Glyceraldehyde-3-phosphate dehydrogenase, putative (PP_3443) in Pseudomonas putida

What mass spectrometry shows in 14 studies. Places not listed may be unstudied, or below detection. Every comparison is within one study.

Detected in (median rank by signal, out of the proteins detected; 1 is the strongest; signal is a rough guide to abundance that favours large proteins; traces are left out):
* cultured cells | #260 of 2000 (14 studies, middle half 120 to 470)

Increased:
* Pseudomonas putida KT2440 engineered strain 2595 | 48 h vs 8 h in deepwell plates | 1.6x (n=3)
* Pseudomonas putida KT2440 CRISPRi strains engineered for isoprenol production | CRISPRi PP_0368+PP_0528+PP_0812 vs control strain | 1.7x (n=3)
* Pseudomonas putida KT2440 CRISPRi strains engineered for isoprenol production | CRISPRi PP_0814+PP_0815+PP_1506 vs control strain | 2.1x (n=3)
* Pseudomonas putida KT2440 cells in early exponential growth | 30 mM NaF vs no NaF in PP_3125 deletion | 1.6x (n=3)

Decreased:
* engineered Pseudomonas putida KT2440 strain grown in M9 minimal medium | p-coumarate added to D-alanine and L-malate vs D-alanine and L-malate alone | 2.4x (n=3)
* Pseudomonas putida KT2440 wild-type strain cultures | acetate vs glucose as carbon source | 2x (n=3)
* rhamnolipid-producing Pseudomonas putida JAG1 (KT2440 derivative) cells grown in M9 mineral medium | acetate vs glucose as sole carbon source | 1.5x (n=5)